Title: IP06524p (Dmel\CG12811) in Drosophila melanogaster

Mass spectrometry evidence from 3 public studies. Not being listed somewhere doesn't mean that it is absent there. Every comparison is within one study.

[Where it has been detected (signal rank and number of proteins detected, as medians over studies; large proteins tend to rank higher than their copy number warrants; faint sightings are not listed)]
  larva | rank 1800 of 5100 (2 studies, 1400 to 2100)
  prepupa | rank 2500 of 6900 (1 study)

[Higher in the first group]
  salm knockdown vs wild type [indirect flight muscles of adult Drosophila melanogaster]: 3.4-fold (n=2)

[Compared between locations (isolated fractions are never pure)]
  jump muscle vs flight muscle [Drosophila melanogaster]: 2.2-fold higher (n=2)